**Streptavidin capture of biotin-tagged mitochondria from Arabidopsis thaliana root cultures compared with a wild-type control (rows 1–149 of 299)**

Arabidopsis plants carried MTF, a tag anchored in the outer mitochondrial membrane, together with the biotin ligase BirA, which biotinylates the tag inside living cells. Root culture material was homogenized, filtered and passed over streptavidin beads to capture the labelled mitochondria. Wild-type root culture without the constructs went through the same capture, so proteins that bind the beads non-specifically are seen in both. Proteins higher in the tagged line are the ones carried down with the tagged mitochondria.

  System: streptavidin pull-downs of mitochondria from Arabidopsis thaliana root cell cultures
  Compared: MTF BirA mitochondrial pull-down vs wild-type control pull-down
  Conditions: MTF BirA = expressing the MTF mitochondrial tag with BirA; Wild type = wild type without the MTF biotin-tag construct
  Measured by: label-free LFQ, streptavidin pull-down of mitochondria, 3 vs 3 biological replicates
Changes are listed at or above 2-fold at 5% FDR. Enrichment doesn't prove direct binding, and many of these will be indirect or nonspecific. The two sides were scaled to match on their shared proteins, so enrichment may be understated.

Of 3924 proteins compared, 299 were enriched.

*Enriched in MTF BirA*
id,accession,description,fold_change,replicates_agreeing,q
AT4G13330,AT4G13330,S-adenosyl-L-methionine-dependent methyltransferases superfamily protein,8×,3/3,0.01
D2HGDH,O23240,"D-2-hydroxyglutarate dehydrogenase, mitochondrial",6.8×,3/3,0.01
AT4G00800.2,AT4G00800.2,,6.3×,3/3,0.02
At3g03150,AT3G03150,(thale cress) hypothetical protein,6.3×,3/3,0.01
DHAPRD,Q9SCX9,"Glycerol-3-phosphate dehydrogenase [NAD(+)] 1, chloroplastic",5.8×,3/3,0.03
GGAT1,Q9LR30,Glutamate--glyoxylate aminotransferase 1,5.5×,3/3,0.01
GDH3,Q9LQL0,"Glycine cleavage system H protein 3, mitochondrial",5.3×,3/3,0.01
MIA40,Q8GYJ4,Mitochondrial intermembrane space import and assembly protein 40 homolog,5.1×,3/3,0.01
BOLA1,Q682I1,"Protein BOLA1, chloroplastic",5.1×,3/3,0.01
LIP2,Q9SXP7,"Octanoyltransferase LIP2, mitochondrial",4.7×,3/3,0.01
HPR,Q9C9W5,"Glycerate dehydrogenase HPR, peroxisomal",4.5×,3/3,0.03
AT5G24165,AT5G24165,(thale cress) hypothetical protein,4.5×,3/3,0.01
AT2G43720,AT2G43720,FAM136A-like protein (DUF842),4.5×,3/3,0.02
GLO1,Q9LRR9,Glycolate oxidase 1,4.4×,3/3,0.02
AT1G66590,AT1G66590,"cytochrome c oxidase 19-2,A. THALIANA CYTOCHROME C OXIDASE 19-2",4.4×,3/3,0.02
At5g23250,Q8LAD2,"Succinate--CoA ligase [ADP-forming] subunit alpha-2, mitochondrial",4.2×,3/3,0.01
CSY4,P20115,"Citrate synthase 4, mitochondrial",4.1×,3/3,0.01
MFDR,Q8W3L1,"NADPH:adrenodoxin oxidoreductase, mitochondrial",4.1×,3/3,0.01
At3g15020,Q9LKA3,"Malate dehydrogenase 2, mitochondrial",4×,3/3,0.02
At5g67490,AT5G67490,succinate dehydrogenase assembly factor,4×,3/3,0.01
ACO2,Q94A28,"Aconitate hydratase 2, mitochondrial",4×,3/3,0.01
AGT1,Q56YA5,Serine--glyoxylate aminotransferase,3.9×,3/3,0.02
CYTC-2,Q9T0G2,Cytochrome c-2,3.9×,3/3,0.01
BOLA4,Q9LF68,"Protein BOLA4, chloroplastic/mitochondrial",3.9×,3/3,0.01
EML,Q9M9H3,Embryogenesis-like protein,3.9×,3/3,0.01
GDCST,O65396,"Aminomethyltransferase, mitochondrial",3.9×,3/3,0.01
FH,Q9ZR07,"Frataxin, mitochondrial",3.7×,3/3,0.01
L2HGDH,Q9LES4,"L-2-hydroxyglutarate dehydrogenase, mitochondrial",3.7×,3/3,0.03
SDHAF2,Q9FI44,"Succinate dehydrogenase assembly factor 2, mitochondrial",3.7×,3/3,0.01
XI-H,F4JM19,Myosin-14,3.7×,3/3,0.02
COQ3,O49354,"Ubiquinone biosynthesis O-methyltransferase, mitochondrial",3.6×,3/3,0.01
At5g66985,AT5G66985,At5g66985,3.6×,3/3,0.03
AT5G61220,AT5G61220,LYR family of Fe/S cluster biogenesis protein,3.6×,3/3,0.01
DLD,Q94AX4,"D-lactate dehydrogenase [cytochrome], mitochondrial",3.6×,3/3,0.01
DHFS,F4JYE9,Dihydrofolate synthetase,3.6×,3/3,0.01
ALDH12A1,Q8VZC3,"Delta-1-pyrroline-5-carboxylate dehydrogenase 12A1, mitochondrial",3.6×,3/3,0.01
DELTA-OAT,Q9FNK4,"Ornithine aminotransferase, mitochondrial",3.5×,3/3,0.02
NAD-ME2,Q8L7K9,"NAD-dependent malic enzyme 2, mitochondrial",3.5×,3/3,0.01
OASC,Q43725,"Cysteine synthase, mitochondrial",3.5×,3/3,0.01
CAT3,Q42547,Catalase-3,3.5×,3/3,0.02
HSCB,Q8L7K4,Iron-sulfur cluster co-chaperone protein HscB homolog,3.5×,3/3,0.02
KPHMT2,Q9M315,"3-methyl-2-oxobutanoate hydroxymethyltransferase 2, mitochondrial",3.5×,3/3,0.01
AT5G04750.1,AT5G04750.1,F1F0-ATPase inhibitor protein,3.4×,3/3,0.01
ACO3,Q9SIB9,"Aconitate hydratase 3, mitochondrial",3.4×,3/3,0.01
At5g08300,P68209,"Succinate--CoA ligase [ADP-forming] subunit alpha-1, mitochondrial",3.4×,3/3,0.01
ASP1,P46643,"Aspartate aminotransferase, mitochondrial",3.4×,3/3,0.01
At5g02050,AT5G02050,Mitochondrial glycoprotein family protein,3.4×,3/3,0.01
At2g20420,O82662,"Succinate--CoA ligase [ADP-forming] subunit beta, mitochondrial",3.4×,3/3,0.01
At4g17270,Q9M0M4,Putative MO25-like protein At4g17270,3.4×,3/3,0.02
NTR1,Q39243,"Thioredoxin reductase 1, mitochondrial",3.4×,3/3,0.03
SHM1,Q9SZJ5,"Serine hydroxymethyltransferase 1, mitochondrial",3.4×,3/3,0.03
RUG3,Q9FJG9,"RCC1 domain-containing protein RUG3, mitochondrial",3.4×,3/3,0.03
SAG21,Q93WF6,"Protein SENESCENCE-ASSOCIATED GENE 21, mitochondrial",3.3×,3/3,0.03
At2g39190,AT2G39190,ABC1 atypical kinase-like domain-containing protein,3.3×,2/2,0.03
At3g19508,Q1G3M2,LYR motif-containing protein At3g19508,3.3×,3/3,0.01
FDH1,Q9S7E4,"Formate dehydrogenase, chloroplastic/mitochondrial",3.3×,3/3,0.01
POP2,Q94CE5,"Gamma-aminobutyrate transaminase POP2, mitochondrial",3.3×,3/3,0.01
CPN10,P34893,"10 kDa chaperonin, mitochondrial",3.3×,3/3,0.01
CYP19-3,Q38867,Peptidyl-prolyl cis-trans isomerase CYP19-3,3.3×,3/3,0.02
At4g35905,AT4G35905,Trm112p-like protein,3.3×,3/3,0.01
MFDX2,Q8S904,"Adrenodoxin-like protein 2, mitochondrial",3.3×,3/3,0.01
At4g16800,F4JML5,"Probable enoyl-CoA hydratase 2, mitochondrial",3.3×,3/3,0.01
PRXIIF,Q9M7T0,"Peroxiredoxin-2F, mitochondrial",3.2×,3/3,0.01
CBR2,P83291,NADH-cytochrome b5 reductase-like protein,3.2×,3/3,0.01
At5g12980,AT5G12980,Cell differentiation%2C Rcd1-like protein,3.2×,3/3,0.01
OVA7,Q8RWT8,"Serine--tRNA ligase, chloroplastic/mitochondrial",3.2×,3/3,0.02
At4g20930,Q9SUC0,"Probable 3-hydroxyisobutyrate dehydrogenase, mitochondrial",3.2×,3/3,0.03
ACX4,Q96329,"Acyl-coenzyme A oxidase 4, peroxisomal",3.2×,3/3,0.02
At1g53240,Q9ZP06,"Malate dehydrogenase 1, mitochondrial",3.2×,3/3,0.01
CYTC-1,O23138,Cytochrome c-1,3.2×,3/3,0.01
SDRA,Q9S9W2,Short-chain dehydrogenase/reductase SDRA,3.2×,3/3,0.02
HMGCL,O81027,"Hydroxymethylglutaryl-CoA lyase, mitochondrial",3.2×,3/3,0.01
CHY1,Q9LKJ1,3-hydroxyisobutyryl-CoA hydrolase 1,3.1×,3/3,0.03
NADP-ME4,Q9CA83,"NADP-dependent malic enzyme 4, chloroplastic",3.1×,3/3,0.01
APXS,Q42592,"L-ascorbate peroxidase S, chloroplastic/mitochondrial",3.1×,3/3,0.02
GLO2,Q9LRS0,Glycolate oxidase 2,3.1×,3/3,0.01
MSD1,O81235,"Superoxide dismutase [Mn] 1, mitochondrial",3.1×,3/3,0.01
AT5G15320,AT5G15320,ATP synthase E chain,3.1×,3/3,0.02
GLX2-4,Q8LDW8,"Probable hydroxyacylglutathione hydrolase 2, chloroplastic",3.1×,3/3,0.01
At5g02130,AT5G02130,Short and Swollen Root 1,3.1×,3/3,0.02
FAHD1,Q93ZE5,"Oxaloacetate tautomerase FAHD1, mitochondrial",3.1×,3/3,0.01
ALDH2B4,Q9SU63,"Aldehyde dehydrogenase family 2 member B4, mitochondrial",3×,3/3,0.02
At3g13150,Q9LK58,Pentatricopeptide repeat-containing protein At3g13150,3×,3/3,0.01
COX6A,Q9T070,"Cytochrome c oxidase subunit 6a, mitochondrial",3×,3/3,0.03
MTACP2,O80800,"Acyl carrier protein 2, mitochondrial",3×,3/3,0.02
cox2arabC,cox2arabC,,3×,3/3,0.03
UEV1B,Q9CAB6,Ubiquitin-conjugating enzyme E2 variant 1B,2.9×,3/3,0.04
At5g27760,AT5G27760,Hypoxia-responsive family protein,2.9×,3/3,0.01
RAD52-1,Q9FVV7,"DNA repair RAD52-like protein 1, mitochondrial",2.9×,3/3,0.01
AT3G01130,AT3G01130,ATP synthase E chain,2.9×,3/3,0.02
OCT1,F4KDA5,"Mitochondrial intermediate peptidase, mitochondrial",2.9×,3/3,0.02
BCHC2,F4IG73,BEACH domain-containing protein C2,2.9×,3/3,0.03
KAT1,Q8LF48,"3-ketoacyl-CoA thiolase 1, peroxisomal",2.9×,3/3,0.04
FOLD1,A2RVV7,"Bifunctional protein FolD 1, mitochondrial",2.9×,3/3,0.01
COX5B-1,Q9LW15,"Cytochrome c oxidase subunit 5b-1, mitochondrial",2.9×,3/3,0.01
At4g26620,AT4G26620,Sucrase/ferredoxin-like family protein,2.9×,3/3,0.03
At2g35010,O64764,"Thioredoxin O1, mitochondrial",2.9×,3/3,0.01
ISU1,O49627,Iron-sulfur cluster assembly protein 1,2.9×,3/3,0.01
ALDH6B2,Q0WM29,"Methylmalonate-semialdehyde dehydrogenase [acylating], mitochondrial",2.9×,3/3,0.01
At5g65207,AT5G65207,Uncharacterized protein,2.9×,3/3,0.05
RBG2,Q9SVM8,"Glycine-rich RNA-binding protein 2, mitochondrial",2.8×,3/3,0.02
At4g12130,Q8L733,"Putative transferase At4g12130, mitochondrial",2.8×,3/3,0.02
At1g23100,AT1G23100,GroES-like family protein,2.8×,3/3,0.01
AT5G63620.1,AT5G63620.1,GroES-like zinc-binding alcohol dehydrogenase family protein,2.8×,3/3,0.01
At2g25830,O82314,Probable transcriptional regulatory protein At2g25830,2.8×,3/3,0.02
NDPK3,O49203,"Nucleoside diphosphate kinase III, chloroplastic/mitochondrial",2.8×,3/3,0.01
CCR4-6,Q8VYU4,Carbon catabolite repressor protein 4 homolog 6,2.8×,3/3,0.03
nad2arabC,nad2arabC,,2.8×,3/3,0.03
AT5G44730,AT5G44730,Haloacid dehalogenase-like hydrolase (HAD) superfamily protein,2.8×,3/3,0.01
LPD1,Q9M5K3,"Dihydrolipoyl dehydrogenase 1, mitochondrial",2.8×,3/3,0.02
At1g14060,AT1G14060,GCK domain-containing protein,2.8×,3/3,0.01
IDH2,P93032,"Isocitrate dehydrogenase [NAD] regulatory subunit 2, mitochondrial",2.8×,3/3,0.01
AT5G09770,AT5G09770,Ribosomal protein L17 family protein,2.8×,3/3,0.04
ALAAT2,Q9LDV4,"Alanine aminotransferase 2, mitochondrial",2.8×,3/3,0.02
FUM1,P93033,"Fumarate hydratase 1, mitochondrial",2.7×,3/3,0.01
At5g17280,AT5G17280,oxidoreductase-like protein%2C amino-terminal protein,2.7×,3/3,0.02
NAD-ME1,Q9SIU0,"NAD-dependent malic enzyme 1, mitochondrial",2.7×,3/3,0.01
At3g55605,AT3G55605,Mitochondrial glycoprotein family protein,2.7×,3/3,0.03
At2g35900,AT2G35900,Mal d 1-associated protein,2.7×,3/3,0.02
CSY3,Q9SJH7,"Citrate synthase 3, peroxisomal",2.7×,3/3,0.02
PDH2,Q38799,"Pyruvate dehydrogenase E1 component subunit beta-1, mitochondrial",2.7×,3/3,0.01
GLO5,O49506,Glycolate oxidase 3,2.7×,3/3,0.01
At5g03905,Q8LCY2,"Iron-sulfur assembly protein IscA-like 2, mitochondrial",2.7×,3/3,0.02
GRXS15,Q8LBK6,"Monothiol glutaredoxin-S15, mitochondrial",2.7×,3/3,0.02
ALDH5F1,Q9SAK4,"Succinate-semialdehyde dehydrogenase, mitochondrial",2.7×,3/3,0.01
ECH2,Q8VYI3,"Enoyl-CoA hydratase 2, peroxisomal",2.7×,3/3,0.03
IDH1,Q8LFC0,"Isocitrate dehydrogenase [NAD] regulatory subunit 1, mitochondrial",2.7×,3/3,0.01
INVA,Q9FXA8,"Alkaline/neutral invertase A, mitochondrial",2.7×,3/3,0.02
AT1G01170,AT1G01170,ozone-responsive stress-like protein (DUF1138),2.7×,3/3,0.04
At5g14590,Q8LPJ5,"Isocitrate dehydrogenase [NADP], chloroplastic/mitochondrial",2.7×,3/3,0.01
IDH5,Q945K7,"Isocitrate dehydrogenase [NAD] catalytic subunit 5, mitochondrial",2.6×,3/3,0.01
At5g16060,AT5G16060,Cytochrome c oxidase biogenesis protein Cmc1-like protein,2.6×,3/3,0.03
COX17-2/COX17-1,Q94FT1,Cytochrome c oxidase copper chaperone 2,2.6×,3/3,0.01
IAR4,Q8H1Y0,"Pyruvate dehydrogenase E1 component subunit alpha-2, mitochondrial",2.6×,3/3,0.01
AT3G15290,AT3G15290,3-hydroxyacyl-CoA dehydrogenase family protein,2.6×,3/3,0.03
GRXS12,Q8LBS4,"Monothiol glutaredoxin-S12, chloroplastic",2.6×,3/3,0.02
GC5,Q0WVL7,Golgin candidate 5,2.6×,3/3,0.04
NTR2,Q39242,Thioredoxin reductase 2,2.6×,3/3,0.01
AT3G62810,AT3G62810,complex 1 family protein / LVR family protein,2.6×,3/3,0.02
CHX14,Q9LMJ1,Cation/H(+) antiporter 14,2.6×,3/3,0.04
LPD2,Q9M5K2,"Dihydrolipoyl dehydrogenase 2, mitochondrial",2.6×,3/3,0.01
CHR24,Q8W103,Protein CHROMATIN REMODELING 24,2.6×,3/3,0.04
At2g39795,Q8W487,"Uncharacterized protein At2g39795, mitochondrial",2.6×,3/3,0.03
AT2G23820,AT2G23820,Metal-dependent phosphohydrolase,2.6×,3/3,0.03
STR1,O64530,"Thiosulfate/3-mercaptopyruvate sulfurtransferase 1, mitochondrial",2.6×,3/3,0.01
PED1,Q56WD9,"3-ketoacyl-CoA thiolase 2, peroxisomal",2.6×,3/3,0.02
At3g13860,Q93ZM7,"Chaperonin CPN60-like 2, mitochondrial",2.6×,3/3,0.01
ETFA,Q9C6I6,"Electron transfer flavoprotein subunit alpha, mitochondrial",2.6×,3/3,0.01
ALAAT1,F4I7I0,"Alanine aminotransferase 1, mitochondrial",2.6×,3/3,0.03

Matrix enzymes are prominent among the enriched proteins: citrate synthase, aconitase, mitochondrial malate dehydrogenase, NAD-isocitrate dehydrogenase and glycine cleavage H and T proteins, along with frataxin, adrenodoxin, its reductase and BOLA proteins involved in iron–sulfur cluster assembly. Peroxisomal photorespiratory enzymes such as glycolate oxidase, hydroxypyruvate reductase and serine–glyoxylate aminotransferase rise to a similar degree. This suggests peroxisomes are carried down alongside the tagged mitochondria.